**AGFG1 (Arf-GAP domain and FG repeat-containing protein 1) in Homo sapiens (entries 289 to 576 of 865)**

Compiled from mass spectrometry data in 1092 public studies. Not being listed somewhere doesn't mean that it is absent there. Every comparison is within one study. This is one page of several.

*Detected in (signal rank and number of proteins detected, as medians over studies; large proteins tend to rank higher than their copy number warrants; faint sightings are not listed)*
stem cell-derived islets  no. 1900 of 4700 (1 study)
BT12 cells  no. 1300 of 2400 (1 study)
medulloblastoma tumor  no. 2500 of 8300 (1 study)
HFFF-TERT fibroblasts  no. 2300 of 6900 (2 studies, 2100 to 2400)
THP-1 cells  no. 2100 of 5900 (13 studies, middle half 1800 to 2200)
Caco-2 cells  no. 2000 of 5200 (5 studies, 1800 to 2200)
HFFF2 cells  no. 2200 of 6700 (1 study)
hematopoietic stem cells  no. 1600 of 3500 (1 study)
Merkel cell carcinoma xenograft tumor (Homo sapiens with Mus musculus)  no. 2800 of 11000 (1 study)
HUVEC  no. 2200 of 6300 (6 studies, 930 to 3000)
colon organoids  no. 1900 of 4800 (2 studies, 1500 to 2300)
HCCLM3 cells  no. 2100 of 5800 (1 study)
NCI-H1975 cells  no. 2000 of 5500 (2 studies, 1800 to 2300)
ovarian tumor  no. 2400 of 7300 (3 studies, 2400 to 2800)
iPSC-derived endothelial cells  no. 2300 of 6700 (1 study)
surgical drain fluid  no. 1100 of 1700 (1 study)
WI-38 cells  no. 1400 of 2500 (1 study)
ARPE-19 cells  no. 2200 of 6600 (2 studies, 1900 to 2600)
iPSC-derived astrocytes  no. 2300 of 6900 (3 studies, 1800 to 2400)
Flp-In T-REx 293 cells  no. 2500 of 8300 (1 study)
liver sinusoidal endothelial cells  no. 2300 of 6800 (1 study)
hippocampus  no. 1800 of 4200 (3 studies, 1500 to 2100)
HFFF-TERT fibroblasts (Homo sapiens with Vaccinia virus)  no. 2300 of 6900 (2 studies, 2200 to 2400)
WM239A cells  no. 2400 of 7200 (1 study)
UT-7 cells  no. 2100 of 5900 (1 study)
pancreas  no. 2200 of 6300 (2 studies, 2100 to 2300)
CD4+CCR6+ T cells  no. 2000 of 5000 (1 study)
NB1 cells  no. 2600 of 8300 (2 studies, 2500 to 2600)
LM2 cells  no. 2400 of 7400 (1 study)
HCT116 cells  no. 2000 of 5300 (33 studies, middle half 1800 to 2300)
low-density neutrophils  no. 1600 of 3200 (1 study)
KM12C cells  no. 2300 of 6800 (1 study)
MIA PaCa-2 cells  no. 2200 of 6100 (9 studies, middle half 2100 to 3000)
placental villi  no. 1600 of 3200 (1 study)
chronic lymphocytic leukemia cells  no. 1700 of 3600 (2 studies, 1600 to 1800)
iPSC-derived cardiomyocyte differentiation culture  no. 1900 of 4400 (1 study)
liver spheroids  no. 2200 of 5900 (1 study)
Calu-3 cells  no. 2400 of 7400 (2 studies, 2300 to 2600)
H1975 cells  no. 1600 of 3000 (1 study)
HPAF-II cells  no. 2000 of 4900 (1 study)
MelJuSo cells  no. 2300 of 6700 (1 study)
SK-N-SH cells (Homo sapiens with Severe acute respiratory syndrome coronavirus 2)  no. 1900 of 4600 (1 study)
SUIT-2.028 cells  no. 1200 of 1700 (1 study)
NCI-H292 cells  no. 2200 of 6000 (1 study)
glioma stem cells  no. 2600 of 8500 (2 studies, 1000 to 4200)
SUM159PT cells  no. 2100 of 5600 (5 studies, 1400 to 3300)
enteroids  no. 2300 of 6300 (1 study)
KM12SM cells  no. 2300 of 6700 (1 study)
subcutaneous adipose tissue  no. 2000 of 4800 (2 studies, 1700 to 2300)
liver endothelial cells  no. 2600 of 8400 (1 study)
cerebral organoids  no. 2200 of 5700 (8 studies, middle half 1700 to 2500)
perirhinal cortex  no. 2000 of 4900 (1 study)
blood  no. 1700 of 3400 (1 study)
HFFF2 cells (Homo sapiens with Human betaherpesvirus 5)  no. 2400 of 6800 (1 study)
DLD-1 cells  no. 2000 of 4600 (7 studies, 1300 to 2200)
HEK293 cells  no. 2200 of 6000 (42 studies, middle half 1900 to 2700)
SET-2 cells  no. 2200 of 5900 (1 study)
cortical organoids  no. 2000 of 4900 (4 studies, 1500 to 2200)
keratinocytes  no. 1800 of 4100 (6 studies, 1600 to 2400)
1BR3-hTERT cells  no. 2500 of 7400 (1 study)
pheochromocytoma cells  no. 1700 of 3600 (1 study)
HaCaT cells (Homo sapiens with Human alphaherpesvirus 1)  no. 2200 of 5800 (1 study)
neuroblastoma cells  no. 1500 of 2700 (2 studies, 540 to 2500)
HT-29 cells  no. 2500 of 7500 (5 studies, 1800 to 2700)
SW480 cells  no. 2400 of 6700 (8 studies, middle half 1900 to 3000)
A549-ACE2 cells  no. 2200 of 5700 (3 studies, 910 to 2200)
JSQ-3 cells  no. 1700 of 3300 (1 study)
SKM-1 cells  no. 2200 of 6000 (1 study)
MDA-MB-468 cells  no. 2200 of 5600 (5 studies, 1900 to 3200)
HaCaT cells  no. 2200 of 5800 (5 studies, 1200 to 3100)
Flp-In 293 cells  no. 2500 of 7700 (1 study)
colorectal adenoma  no. 2100 of 5200 (2 studies, 1400 to 2800)
SQ20B cells  no. 1700 of 3200 (1 study)
low-grade serous ovarian carcinoma cell lines  no. 2200 of 5500 (1 study)
MM.1S cells  no. 2200 of 5600 (8 studies, middle half 1900 to 2700)
organotypic epidermis  no. 2400 of 6700 (1 study)
Mono-Mac-6 cells  no. 2300 of 6000 (1 study)
giant cell tumor of bone cells  no. 2500 of 7000 (1 study)
A375 cells  no. 2300 of 6000 (12 studies, middle half 1800 to 2800)
KG-1a cells  no. 2300 of 6000 (1 study)
HFFF-TERT fibroblasts (Homo sapiens with human cytomegalovirus)  no. 2200 of 5800 (1 study)
temporal lobe  no. 1800 of 3800 (1 study)
glioblastoma cells  no. 2300 of 6400 (5 studies, 1300 to 3400)
MV4-11 cells  no. 2300 of 6300 (6 studies, 1200 to 3000)
cancer cell lines  no. 2400 of 6900 (2 studies, 1300 to 3600)
monocyte-derived dendritic cells  no. 1400 of 2100 (1 study)
CA1 region of hippocampus  no. 2100 of 5300 (1 study)
ES-2 cells  no. 2000 of 4800 (1 study)
hepatocyte spheroids  no. 1700 of 3400 (2 studies, 1600 to 1800)
PSN1 cells  no. 2800 of 8900 (1 study)
SU.86.86 cells  no. 2600 of 7900 (1 study)
temporal cortex  no. 2100 of 4800 (2 studies, 1800 to 2300)
jejunal enterocytes  no. 2300 of 6200 (1 study)
HPNE cells  no. 2100 of 4900 (1 study)
BT-474 cells  no. 2300 of 5800 (4 studies, 1500 to 3000)
SIG-M5 cells  no. 2300 of 5800 (1 study)
AML blasts  no. 2300 of 5800 (2 studies, 2200 to 2400)
GAMG cells  no. 2500 of 7000 (2 studies, 2300 to 2700)
bone marrow mesenchymal stem cells  no. 2200 of 5500 (2 studies, 2100 to 2300)
adrenal gland  no. 2500 of 6900 (2 studies, 2100 to 2900)
KGN cells  no. 1900 of 4100 (3 studies, 1400 to 2300)
NALM-6 cells  no. 2700 of 8100 (1 study)
heart left ventricle  no. 2200 of 5500 (3 studies, 1600 to 2700)
HEK293T cells  no. 2300 of 5700 (32 studies, middle half 1900 to 2500)
cytotrophoblast progenitor cells  no. 1600 of 2900 (1 study)
medulloblastoma  no. 2700 of 7700 (2 studies, 2400 to 2900)
iPSC-derived midbrain dopaminergic neurons  no. 2500 of 6800 (2 studies, 2100 to 2900)
iPSC-derived cortical neurons  no. 2200 of 5500 (2 studies, 1700 to 2800)
D283 Med cells  no. 3000 of 9600 (1 study)
A431 cells  no. 2700 of 7900 (3 studies, 2000 to 2900)
melanoma  no. 2600 of 7300 (3 studies, 2400 to 3100)
pelvis  no. 2200 of 5400 (1 study)
NLF cells  no. 1800 of 3600 (1 study)
HFF-1 cells (Homo sapiens with Human betaherpesvirus 5)  no. 2200 of 5100 (1 study)
OCI-AML3 cells  no. 2000 of 4300 (3 studies, 940 to 2000)
SW620 cells  no. 2500 of 6700 (4 studies, 2000 to 3400)
NIH:OVCAR-3 cells  no. 2100 of 4900 (1 study)
THP-1 cells (Homo sapiens with Mycobacterium marinum)  no. 1700 of 3100 (1 study)
pancreatic duct-like organoids  no. 2200 of 5200 (2 studies, 2000 to 2400)
kidney tubulointerstitium  no. 2500 of 6800 (1 study)
AsPC-1 cells  no. 2200 of 5300 (2 studies, 2000 to 2500)
LUHMES cells  no. 2100 of 4700 (2 studies, 1700 to 2500)
ChiPS4 cells  no. 1900 of 3900 (1 study)
blood outgrowth endothelial cells  no. 2800 of 8300 (1 study)
spleen  no. 1800 of 3200 (1 study)
urinary bladder  no. 2100 of 4600 (1 study)
U937 cells  no. 2400 of 5800 (5 studies, 1500 to 2600)
Capan-2 cells  no. 2200 of 4900 (1 study)
dentate gyrus  no. 2200 of 4900 (1 study)
MDA-MB-231 cells  no. 2200 of 5000 (28 studies, middle half 1900 to 2500)
leukemic stem/progenitor cells  no. 2700 of 7800 (1 study)
blood platelets  no. 1800 of 3200 (3 studies, 1300 to 2100)
induced hepatocytes  no. 2400 of 5900 (1 study)
astrocytes (Homo sapiens with Severe acute respiratory syndrome coronavirus 2)  no. 2300 of 5600 (1 study)
MOLT-4 cells  no. 2300 of 5600 (2 studies, 2000 to 2600)
aortic endothelial cells  no. 2400 of 6100 (2 studies, 2000 to 2900)
bone marrow mesenchymal stromal cells  no. 2200 of 4800 (2 studies, 2100 to 2300)
ovarian carcinoma  no. 2100 of 4400 (1 study)
articular chondrocytes  no. 2600 of 7200 (1 study)
CCRF-CEM cells  no. 1900 of 3600 (1 study)
breast tumor  no. 2200 of 4900 (3 studies, 1900 to 2600)
LGG275 astrocytoma cells  no. 2300 of 5300 (1 study)
kidney  no. 2000 of 3900 (5 studies, 1200 to 2100)
IGROV1 cells  no. 2300 of 5200 (1 study)
induced neurons  no. 2600 of 6700 (4 studies, 1400 to 3400)
LS174T cells  no. 2200 of 4700 (2 studies, 2000 to 2400)
telencephalic organoids  no. 2400 of 5900 (1 study)
QBI-293 cells  no. 2600 of 7000 (1 study)
KG-1 cells  no. 2500 of 6000 (1 study)
frontal lobe  no. 1700 of 2900 (1 study)
RS4;11 cells  no. 2400 of 5800 (1 study)
podocytes  no. 1700 of 2900 (1 study)
gingival crevicular fluid (Homo sapiens with microbial community)  no. 1600 of 2500 (1 study)
BJ fibroblasts  no. 1600 of 2500 (1 study)
iPSC-derived microglia  no. 2200 of 4800 (4 studies, 1000 to 3100)
osteoblasts  no. 2700 of 7100 (1 study)
head and neck squamous cell carcinoma tumor  no. 3100 of 9200 (1 study)
pluripotent stem cell-derived neurons  no. 2000 of 4100 (1 study)
ML-2 cells  no. 2400 of 5800 (1 study)
fibroblasts  no. 2700 of 7300 (3 studies, 2100 to 3900)
pleura  no. 2400 of 5500 (1 study)
SiHa cells (Homo sapiens with Human papillomavirus type 16)  no. 2000 of 3900 (1 study)
kidney tubules  no. 2300 of 5000 (1 study)
cardiac endothelial cells  no. 2900 of 8400 (1 study)
kidney organoids  no. 2000 of 3800 (2 studies)
brain endothelial cells  no. 3000 of 8500 (1 study)
LOUCY cells  no. 1900 of 3600 (1 study)
U2OS cells  no. 2500 of 5900 (16 studies, middle half 2000 to 2700)
IMR-32 cells  no. 1800 of 3200 (1 study)
UM-UC-3 cells  no. 2100 of 4100 (2 studies, 1400 to 2800)
MOLM-13 cells  no. 2500 of 5800 (3 studies, 1900 to 2500)
Tig120 fibroblasts  no. 1900 of 3500 (1 study)
CD8+ T cell clones  no. 1700 of 2800 (1 study)
lung endothelial cells  no. 3000 of 8500 (1 study)
tumor interstitial fluid  no. 1500 of 2200 (1 study)
brain organoids (Homo sapiens with Oropouche virus)  no. 2300 of 5200 (1 study)
PEER cells  no. 1900 of 3400 (1 study)
PANC-1 and stellate cell co-culture  no. 1500 of 2200 (1 study)
circulating osteoprogenitor cells  no. 1700 of 2900 (1 study)
NUGC cells  no. 1500 of 2200 (1 study)
jejunal enteroids  no. 2700 of 6700 (1 study)
internal thoracic artery endothelial cells  no. 1800 of 3000 (1 study)
kidney endothelial cells  no. 3000 of 8500 (1 study)
MOLT-16 cells  no. 1900 of 3400 (1 study)
bone marrow plasma cells  no. 2300 of 4900 (2 studies, 1600 to 3000)
THP-1 macrophages  no. 2400 of 5500 (7 studies, 910 to 4500)
MCF-7 cells  no. 2600 of 6400 (21 studies, middle half 2200 to 3400)
EA.hy926 cells  no. 2900 of 7900 (2 studies, 2400 to 3400)
iPSC-derived neural cells  no. 3000 of 8300 (1 study)
urine  no. 1600 of 2300 (1 study)
Hs 578T cells  no. 2500 of 5600 (2 studies, 2300 to 2600)
RKO cells  no. 2500 of 5900 (7 studies, 940 to 2700)
MM6 cells  no. 2500 of 5900 (1 study)
PLB-985 cells  no. 2500 of 5900 (1 study)
BE(2)-C cells  no. 2900 of 7400 (1 study)
fibroblastic foci  no. 1700 of 2700 (1 study)
SUP-T1 cells  no. 1800 of 3100 (1 study)
22Rv1 cells  no. 2500 of 5600 (6 studies, 800 to 4000)
meibomian gland carcinoma cells  no. 2000 of 3800 (1 study)
OCI-AML5 cells  no. 2600 of 5900 (1 study)
SaOS-2 cells  no. 2800 of 7000 (1 study)
HPDE cells  no. 1700 of 2500 (1 study)
prostate cancer cells  no. 3100 of 8400 (2 studies, 2800 to 3300)
NB4 cells  no. 2400 of 4900 (2 studies, 2300 to 2400)
neuroepithelial stem cells  no. 1900 of 3200 (1 study)
colon goblet cells  no. 2800 of 6800 (1 study)
high-grade glioma  no. 2300 of 4600 (1 study)
astrocytes (Homo sapiens with Human immunodeficiency virus 1 with Severe acute respiratory syndrome coronavirus 2)  no. 2500 of 5600 (1 study)
H226 cells  no. 1900 of 3100 (1 study)
iPSC-derived cardiac cells  no. 2800 of 6800 (1 study)
U251 cells  no. 2500 of 5400 (3 studies, 2400 to 2700)
bone marrow mesenchymal progenitor cells  no. 2000 of 3500 (1 study)
femoral artery  no. 2100 of 3600 (1 study)
SK-HEP-1 cells  no. 2100 of 3600 (1 study)
neural stem cells  no. 3100 of 8400 (2 studies, 1800 to 4400)
HepAD38 cells  no. 2300 of 4400 (1 study)
PNT1A cells  no. 2500 of 5300 (1 study)
GP2d cells  no. 2700 of 6200 (1 study)
olfactory bulb  no. 1800 of 2700 (1 study)
gingival fibroblasts (Homo sapiens with Human alphaherpesvirus 1)  no. 2500 of 5200 (1 study)
K562 cells  no. 2700 of 6100 (21 studies, middle half 2200 to 3100)
T47D cells  no. 2500 of 5200 (6 studies, 1400 to 3800)
BJ-5ta cells  no. 2800 of 6400 (1 study)
KURAMOCHI cells  no. 2500 of 5100 (1 study)
CD3+ T cells  no. 1900 of 3100 (1 study)
EOL-1 cells  no. 2600 of 5900 (1 study)
A431/CCKBR cells  no. 2100 of 3500 (1 study)
OVSAHO cells  no. 2400 of 5000 (1 study)
ovarian clear cell carcinoma cells  no. 2700 of 6100 (1 study)
tumor  no. 2800 of 6200 (1 study)
peripheral blood leukemia cells  no. 2600 of 5700 (2 studies, 2400 to 2900)
HPB-ALL cells  no. 2000 of 3200 (1 study)
SW48 cells  no. 2000 of 3400 (1 study)
diffuse intrinsic pontine glioma cells  no. 2200 of 3800 (1 study)
2102Ep cells  no. 2000 of 3200 (1 study)
epithelial cells  no. 1900 of 2900 (1 study)
retinal pigment epithelium  no. 3000 of 7100 (1 study)
SH-SY5Y cells  no. 3100 of 7500 (12 studies, middle half 2500 to 3400)
adipose-derived stem cells  no. 2000 of 3100 (1 study)
limbal epithelial stem cells  no. 2300 of 4100 (1 study)
HSB-2 cells  no. 2000 of 3300 (1 study)
astrocytes  no. 2500 of 4800 (2 studies, 2300 to 2600)
parietal cortex  no. 2200 of 3700 (1 study)
mobilized peripheral blood CD34+ cells  no. 3200 of 8300 (1 study)
breast  no. 2900 of 6600 (2 studies, 2100 to 3700)
PL-21 cells  no. 2700 of 5700 (1 study)
valve interstitial cells  no. 3100 of 7600 (1 study)
skin tumor  no. 2900 of 6500 (1 study)
HEK293 Flp-In cells  no. 3300 of 8400 (1 study)
NCI-H660 cells  no. 3500 of 9500 (1 study)
2-cell embryo  no. 2800 of 6100 (1 study)
KARPAS-45 cells  no. 2100 of 3400 (1 study)
honeycomb cyst airway  no. 2100 of 3500 (1 study)
LNCaP cells  no. 2900 of 6600 (3 studies, 1800 to 4400)
MEL202 R625G-DEG cells  no. 3200 of 7900 (1 study)
adipocytes  no. 2200 of 3700 (2 studies, 1500 to 2900)
VCaP cells  no. 2900 of 6300 (2 studies, 2300 to 3500)
WPMY-1 cells  no. 2000 of 3100 (1 study)
skin  no. 2600 of 5200 (3 studies, 2300 to 3200)
frontal cortex  no. 2300 of 3900 (4 studies, 1800 to 2700)
Caco-2 cells (Homo sapiens with Severe acute respiratory syndrome coronavirus 2)  no. 2600 of 5100 (4 studies, 1800 to 3500)
bladder cancer cell lines  no. 2500 of 4900 (1 study)
hepatic stellate cells  no. 2900 of 6400 (1 study)
SCC13 cells  no. 2400 of 4400 (1 study)
CuFi-5 cells  no. 2200 of 3700 (1 study)
exocrine pancreas  no. 2800 of 5800 (2 studies)
Ewing sarcoma cells  no. 3100 of 7300 (1 study)
osteosarcoma cells  no. 3100 of 7100 (1 study)
primary hepatocytes  no. 2700 of 5400 (2 studies, 2200 to 3200)
CD8+ CAR-T cells  no. 2900 of 6400 (1 study)
differentiated neurons  no. 2100 of 3200 (1 study)
neural progenitor cells  no. 3000 of 6500 (4 studies, 1400 to 3200)
urothelial cells  no. 3200 of 7500 (1 study)
KM12 cells  no. 2800 of 5500 (2 studies, 2700 to 2800)
kidney cortex  no. 2900 of 6200 (1 study)
oral squamous cell carcinoma  no. 2500 of 4600 (1 study)
fibroblasts (Homo sapiens with human cytomegalovirus)  no. 3000 of 6600 (1 study)
RC-K8 cells  no. 3300 of 7800 (1 study)
HL-60 cells  no. 2800 of 5500 (4 studies, 1500 to 3800)
iPSC-derived macrophages  no. 2700 of 5300 (3 studies, 2500 to 3600)
left ventricle  no. 2900 of 6200 (3 studies, 2800 to 3100)
TEX cells  no. 3100 of 6800 (1 study)
NCI-H1650 cells  no. 2200 of 3300 (1 study)
C3A cells  no. 2200 of 3400 (1 study)
SK-N-BE(2) cells (Homo sapiens with Human alphaherpesvirus 3)  no. 2800 of 5600 (1 study)
T2 cells  no. 2600 of 4700 (1 study)
N/TERT keratinocytes  no. 2600 of 4700 (1 study)
skeletal muscle myotubes  no. 2200 of 3400 (2 studies, 2100 to 2400)